# WAVE Shell Complex purified from human MCF10A cells via tagged PPP2R1A and BRK1

The WAVE regulatory complex (CYFIP1, NCKAP1, ABI, BRK1 and WAVE) activates the Arp2/3 complex to build branched actin in lamellipodia. In an alternative form, the WAVE Shell Complex, NHSL1 takes the place of WAVE. To isolate this form, MCF10A mammary epithelial cells expressing FLAG-GFP-PPP2R1A together with PC-HA-tagged BRK1 were purified first on FLAG and then on protein C beads. For the control, cells expressing FLAG-GFP-PPP2R1A with a PC-HA-tagged control protein in place of BRK1 went through the same two steps.

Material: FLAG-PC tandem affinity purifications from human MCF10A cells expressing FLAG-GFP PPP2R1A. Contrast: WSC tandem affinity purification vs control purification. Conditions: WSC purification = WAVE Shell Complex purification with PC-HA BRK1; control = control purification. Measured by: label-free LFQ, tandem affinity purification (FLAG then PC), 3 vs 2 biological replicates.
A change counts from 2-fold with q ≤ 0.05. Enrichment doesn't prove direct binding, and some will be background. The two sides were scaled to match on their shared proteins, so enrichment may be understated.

Of 23 proteins compared, 18 were enriched.

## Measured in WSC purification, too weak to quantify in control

| Gene name | Description | Replicates detected |
| --- | --- | --- |
| PPP2R1A | Serine/threonine-protein phosphatase 2A 65 kDa regulatory subunit A alpha isoform | 3/3 |
| NHSL1 | NHS-like protein 1 | 3/3 |
| PPP2CA | Serine/threonine-protein phosphatase 2A catalytic subunit alpha isoform | 3/3 |
| PPP2R2A | Serine/threonine-protein phosphatase 2A 55 kDa regulatory subunit B alpha isoform | 3/3 |
| CYFIP1 | Cytoplasmic FMR1-interacting protein 1 | 3/3 |
| ABI1 | Abl interactor 1 | 3/3 |
| PPP2R5D | Serine/threonine-protein phosphatase 2A 56 kDa regulatory subunit delta isoform | 3/3 |
| NCKAP1 | Nck-associated protein 1 | 3/3 |
| PPP2R5E | Serine/threonine-protein phosphatase 2A 56 kDa regulatory subunit epsilon isoform | 3/3 |
| RPL18 | Large ribosomal subunit protein eL18 | 3/3 |
| RPL7A | Large ribosomal subunit protein eL8 | 3/3 |
| BRK1 | Protein BRICK1 | 3/3 |
| RPL7 | Large ribosomal subunit protein uL30 | 3/3 |
| PPFIA1 | Liprin-alpha-1 | 3/3 |
| RPL15 | Large ribosomal subunit protein eL15 | 3/3 |
| DSP | Desmoplakin | 3/3 |
| ACTG1/ACTB/POTEE/… | Actin, cytoplasmic 2 | 3/3 |
| RPS2 | Small ribosomal subunit protein uS5 | 3/3 |

NHSL1 is recovered alongside the WAVE complex subunits CYFIP1, ABI1 and NCKAP1, and the study confirmed by Western blot that WAVE2 is absent from this complex. The PP2A scaffold, the catalytic subunit, a B55 (PPP2R2A) and a B56 (PPP2R5D) regulatory subunit co-purify, so PP2A assembly and association with the shell complex are not mutually exclusive. The control purification has only two replicates.